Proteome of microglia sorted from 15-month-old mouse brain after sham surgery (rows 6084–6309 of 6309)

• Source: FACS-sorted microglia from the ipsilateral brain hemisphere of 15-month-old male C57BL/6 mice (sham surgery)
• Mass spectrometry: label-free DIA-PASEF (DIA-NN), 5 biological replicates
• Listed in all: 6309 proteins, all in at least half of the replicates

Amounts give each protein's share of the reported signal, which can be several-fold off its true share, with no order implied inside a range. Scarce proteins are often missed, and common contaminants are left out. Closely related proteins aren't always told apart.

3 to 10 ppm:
• 2310022A10Rik
• 4933434E20Rik
• Aasdhppt
• Abcb10
• Abcd4
• Acss2
• Adck1
• Agap3
• Agfg2
• Akr1c14
• Akt2
• Ankib1
• Ankrd27
• Ankrd49
• Anks1b
• Apobec2
• Arl6
• Arln
• Atf3
• Atg2b
• Atp6v1g2
• Bltp2
• Ccdc32
• Ccdc61
• Cdk17
• Cep162
• Chst14
• Cldn11
• Clstn2
• Cnnm3
• Crybg3
• Ctnna2
• Cyb5r2
• Dcaf11
• Ddx24
• Dhrs3
• Dhx36
• Dmac2
• Dmtf1
• Dop1b
• Dpp10
• Ehhadh
• Eif1b
• Entr1
• Epb41l1
• Etnppl
• Etv3
• Fbxl8
• Fmo1
• Fv4
• Gabra1
• Gad1
• Gemin4
• Gemin8
• Ggcx
• Ggt7
• Gh1
• Glcci1
• Gnl1
• Gpn1
• Gprasp1
• Gprin1
• Gpt2
• Grpel2
• Gsdme
• Gstt1
• Gtpbp2
• Guf1
• H2-M3
• Haus5
• Helz
• Herc2
• Hmgcs1
• Hpca
• Hpcal4
• Hycc2
• Ift25
• Igkv12-41
• Ino80b
• Ireb2
• Isg20
• Isg20l2
• Jak3
• Kat2b
• Kctd21
• Kif21b
• Krt8
• Lage3
• Lgi3
• Lias
• Limch1
• Lin37
• Lmo2
• Lrrc45
• Ly9
• Marf1
• Mars2
• Mgrn1
• Minpp1
• Mlh1
• Mrpl10
• Mrpl15
• Mrpl32
• Mrps18b
• Mrtfb
• Msto1
• Mtnd1
• Mtnd5
• Mtrf1l
• Mvk
• Mxra7
• Nectin2
• Nemp2
• Nova1
• Nova2
• Nt5dc2
• Pam
• Parp4
• Pdrg1
• Phf12
• Phf20
• Pias2
• Pign
• Pik3ca
• Plcb4
• Pola2
• Ppcdc
• Prkch
• Prmt3
• Prrc2b
• Psmg3
• Ptcd1
• Pusl1
• Pygo2
• Pyroxd2
• Q9D9H8, Mitochondrial protein C2orf69 homolog
• Rab34
• Ralgapb
• Rapgef5
• Rars2
• Rc3h1
• Rdh13
• Ripk3
• Rnaseh2c
• Rnf130
• Rph3a
• Rpl22l1
• Rtl8b
• Ryr2
• Sclt1
• Sdr39u1
• Sergef
• Sez6
• Sh2b1
• Sh3bgrl2
• Siglec12
• Skic2
• Skil
• Slc16a3
• Slc23a2
• Slc25a27
• Slc32a1
• Slc44a1
• Slc4a1
• Smc2
• Snx10
• Sphk2
• Spire1
• Srpk1
• Stard8
• Supt3
• Syne2
• Syngap1
• Syt7
• Tbc1d10b
• Tbc1d14
• Tbc1d8
• Tdp1
• Tent5a
• Tmem254
• Tmod1
• Tmppe
• Tnfrsf21
• Tomm40l
• Traf3
• Tspyl1
• Tyw1
• Ube3b
• Uevld
• Utp18
• Wrap53
• Yif1b
• Zfand1
• Zfand2b
• Zfp36l1
• Zfp512b
• Zfp825
• Zkscan8
• Znf146
• Znf24
• Znf260
• Znf276
• Znf280c
• Znf654

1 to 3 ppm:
• Aff1
• Egr1
• Elavl4
• Gcat
• Gjc2
• Gldc
• Mcam
• Mical3
• Nrip1
• Pltp
• Rad54l2
• Rsbn1l
• Shpk
• Sirt4
• Slx4ip
• Speg
• Tbc1d24
• Tinagl1
• Ttf2
• Urb1
• Usp28
• Zbtb21